Bacteroides thetaiotaomicron BT_1879 – Protease IV

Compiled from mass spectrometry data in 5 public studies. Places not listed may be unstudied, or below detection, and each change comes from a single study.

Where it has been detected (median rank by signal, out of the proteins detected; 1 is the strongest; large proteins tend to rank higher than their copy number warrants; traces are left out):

• cultured cells | no. 660 of 2000 (3 studies, 640 to 790)
• cultured cells (Bacteroides thetaiotaomicron with Agathobacter rectalis) | no. 840 of 2000 (1 study)

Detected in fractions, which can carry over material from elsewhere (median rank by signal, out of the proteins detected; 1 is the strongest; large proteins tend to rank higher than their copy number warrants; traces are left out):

• cultured cells, membranes | no. 220 of 3200 (1 study)

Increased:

• Bacteroides thetaiotaomicron VPI-5482 cultures in minimal medium | egg-white protein vs glucose as sole carbon source | 4.6x (n=3)
• Bacteroides thetaiotaomicron VPI-5482 cultures in minimal medium | mucin vs glucose as sole carbon source | 3.8x (n=3)
• Bacteroides thetaiotaomicron VPI-5482 cultures in minimal medium | soy protein vs glucose as sole carbon source | 3.8x (n=3)
• Bacteroides thetaiotaomicron VPI-5482 cultures in minimal medium | yeast protein vs glucose as sole carbon source | 2.9x (n=3)